## AN1-type zinc finger protein 2B (Zfand2b), Mus musculus

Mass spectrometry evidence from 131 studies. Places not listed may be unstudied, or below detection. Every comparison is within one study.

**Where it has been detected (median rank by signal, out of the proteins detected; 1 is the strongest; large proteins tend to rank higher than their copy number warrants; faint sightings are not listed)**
- reticulocytes — #1000 of 2500 (1 study)
- mast cells — #2400 of 6600 (1 study)
- pelvis — #2500 of 6100 (1 study)
- late 1-cell embryo — #2400 of 5200 (2 studies, 2300 to 2400)
- lung neutrophils — #2000 of 3800 (1 study)
- late 2-cell embryo — #2400 of 5200 (2 studies, 2200 to 2600)
- oocytes — #2400 of 4700 (2 studies, 2100 to 2700)
- femur — #2800 of 6200 (1 study)
- pancreatic cancer organoids — #2600 of 5100 (1 study)
- synovial fluid cells — #2100 of 3100 (1 study)
- forearm bone — #3100 of 6400 (1 study)
- T cells — #3300 of 7400 (1 study)
- bone marrow neutrophils — #2500 of 3800 (2 studies, 2000 to 2900)
- olfactory bulb — #2400 of 3600 (1 study)
- intestine — #3600 of 7800 (2 studies, 3100 to 4000)
- spinal cord stem cell cultures — #3800 of 7700 (1 study)
- immortalized bone marrow-derived macrophages — #3100 of 4900 (1 study)
- leukemia stem cells — #3400 of 6100 (2 studies, 1700 to 5200)
- bone marrow-derived macrophages — #3600 of 6200 (3 studies, 3300 to 3800)
- hippocampus — #3200 of 4900 (7 studies, 2400 to 4500)
- prefrontal cortex — #3700 of 6300 (2 studies, 3400 to 3900)
- Th17 cells — #3600 of 6000 (1 study)
- liver — #3800 of 6400 (29 studies, middle half 2900 to 4700)
- BMA3.1A7 cells — #3500 of 5500 (1 study)
- Th2 cells — #4100 of 7200 (1 study)
- cerebral cortex — #3900 of 6600 (3 studies, 2000 to 4400)
- kidney tubules — #3600 of 5600 (1 study)
- kidney — #4400 of 8600 (2 studies, 3800 to 5100)
- MutuDC cells — #3900 of 6400 (1 study)
- brain — #4200 of 7500 (12 studies, middle half 3600 to 4600)
- cortical neurons — #4600 of 8600 (1 study)
- CD4+ T cells — #4300 of 7400 (3 studies, 4000 to 5100)
- nucleus accumbens — #3700 of 5400 (1 study)
- glomerulus — #4000 of 6300 (1 study)
- cerebellum — #4000 of 6200 (2 studies, 3300 to 4800)
- peritoneal macrophages — #4300 of 6800 (1 study)
- kidney glomerulus — #4800 of 8800 (1 study)
- sciatic nerve — #4000 of 5900 (2 studies, 2900 to 5100)
- cytotoxic T cells — #4200 of 6400 (2 studies, 3800 to 4500)
- hippocampal neurons — #4700 of 8000 (1 study)
- RAW264.7 cells — #4200 of 6200 (1 study)
- blood myeloid cells — #4100 of 6000 (1 study)
- pancreas — #4700 of 7900 (1 study)
- colon epithelial cells — #4500 of 6800 (1 study)
- lung — #5000 of 8400 (5 studies, 1500 to 6400)
- thalamus — #5100 of 8800 (1 study)
- embryonic stem cells — #4800 of 7700 (2 studies, 4600 to 4900)
- BV-2 cells — #5000 of 8100 (1 study)
- cortex — #4500 of 6700 (1 study)
- spleen — #5100 of 8500 (4 studies, 3800 to 5400)
- striatum — #5000 of 7800 (3 studies, 3600 to 5700)
- hepatocytes — #5000 of 7600 (3 studies, 1800 to 5300)
- dorsal root ganglion — #5000 of 7600 (2 studies, 3400 to 6700)
- CD8+ T cells — #4900 of 7100 (3 studies, 4700 to 5000)
- stomach — #5200 of 8000 (2 studies, 4900 to 5600)
- hepatoma cells — #5500 of 8600 (1 study)
- embryonic fibroblasts — #5400 of 7900 (2 studies, 4800 to 5900)
- colon — #5700 of 8800 (3 studies, 3200 to 6500)
- IMG microglial cells — #5600 of 8100 (1 study)
- glomeruli — #6300 of 9700 (1 study)

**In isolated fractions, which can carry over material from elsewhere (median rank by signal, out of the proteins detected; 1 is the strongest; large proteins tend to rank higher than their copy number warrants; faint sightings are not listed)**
- RAW264.7 cells, phagosomes — #700 of 2800 (1 study)

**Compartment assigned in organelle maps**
- cytoplasm — liver

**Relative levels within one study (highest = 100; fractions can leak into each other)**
- late 1-cell embryo 100, late 2-cell embryo 98, 4-cell embryo 86, morula 47, down to MII oocytes 21

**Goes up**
- primary B cells from mouse lymph nodes; activated vs naive: 1.8× (n=3)
- cultured Kras-driven mouse cancer cells (PMXS vector control line); 24 h starvation vs untreated: 1.7× (n=3)
- mouse CCE embryonic stem cells; wild-type LSD1 rescue vs Lsd1 knockout: 1.3× (n=4)
- immortalized adult-derived mouse microglial (IMG) cells; LPS (24 h) vs untreated, in wild type cells: 1.6× (n=3)
- intestinal epithelial cells isolated from the colon of mice; wild-type Citrobacter rodentium infection vs uninfected: 1.3× (n=2)
- cultured mouse keratinocytes co-cultured with dermal fibroblasts; Foxn1 overexpression vs GFP control, both in hypoxia: 1.6×
- mouse oocytes and preimplantation embryos; late 1-cell embryo vs MII oocyte: 4.8× (n=3)
- mouse macrophages in culture; Neisseria OMVs (50 µg/mL, 24 h) vs PBS: 2.1× (n=3)

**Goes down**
- membrane fraction of bone marrow cells from INR leukemic mice cultured ex vivo; methyl beta-cyclodextrin (6 h) vs vehicle: 1.6× (n=3)
- membrane fraction of bone marrow cells from INR leukemic mice cultured ex vivo; methyl beta-cyclodextrin (24 h) vs vehicle: 1.8× (n=3)
- EpCAM+ colonic epithelial cells sorted from distal colon of C57BL/6 mice; wild-type C. rodentium-attached cells (6 dpi) vs uninfected: 1.7× (n=3)
- EpCAM+ colonic epithelial cells sorted from distal colon of C57BL/6 mice; CRM12 C. rodentium-attached cells (6 dpi) vs uninfected: 1.6× (n=3)
- corpus callosum of mice; lysolecithin lesion at 7 dpi vs no injection: 1.6× (n=4)
- pancreas of mice; cerulein-induced acute pancreatitis vs sham: 1.5× (n=6)
- primary hepatocytes isolated from liver of adult male C57BL/6NTac mice and 2D-cultured vs liver of adult male C57BL/6NTac mice; 24 h 2D culture of primary hepatocytes vs whole liver: 5.9× (n=8)
- phagosomes isolated from RAW264.7 mouse macrophages; IFN-γ activation vs resting: 1.8× (n=3)
- RAW264.7-Dox-Cas9 mouse macrophage cells with Cas9 induced by doxycycline; LPS vs untreated, in ROSA control knockout cells: 2.3× (n=3)

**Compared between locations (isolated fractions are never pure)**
- Mus musculus nuclear extract; kidney vs liver, ZT7: 1.6× lower (n=3)
- Mus musculus nuclear extract; kidney vs liver, ZT10: 2.7× lower (n=3)
- Mus musculus nuclear extract; lung vs liver, ZT7: 1.7× lower (n=3)

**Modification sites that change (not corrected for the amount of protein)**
- S163 phosphorylation (Q91X58): mouse Ba/F3 pro-B cells expressing JAK2; JAK2 V617F vs wild-type JAK2, both untreated: 2.4× higher (n=4)
- S163 phosphorylation (Q91X58): mouse embryonic stem cells grown in SILAC medium; etoposide (0.5 µM, 4 h) vs untreated: 2.8× lower (n=2)
- S163 phosphorylation (Q91X58): cultured hippocampal neurons from mouse embryos (DIV21); high KCl (56 mM, 5 min) vs low KCl (5.6 mM, 5 min): 2.5× lower (n=4)
- S163 phosphorylation (Q91X58): mouse NIH3T3 cell clones stably expressing human Erk1; day 3 vs day 1 after plating, Erk1 R84H: 4× lower (n=3)
- S173 phosphorylation (Q91X58): Erk1-knockout, Erk2-null mouse embryonic stem cells expressing analogue-sensitive Erk2 Q103A and inducible cRAF-ErT2; 4OHT induction of cRAF-ErT2 (2 h) vs non-induced, both with DMSO: 1.6× lower (n=3)
- S173 phosphorylation (Q91X58): cultured hippocampal neurons from mouse embryos (DIV21); high KCl (56 mM, 5 min) vs low KCl (5.6 mM, 5 min): 1.4× lower (n=4)
- S173 phosphorylation (Q91X58): hippocampus of 4-week-old mice; TrkC D240A;D242A knock-in vs wild type: 1.3× higher (n=4)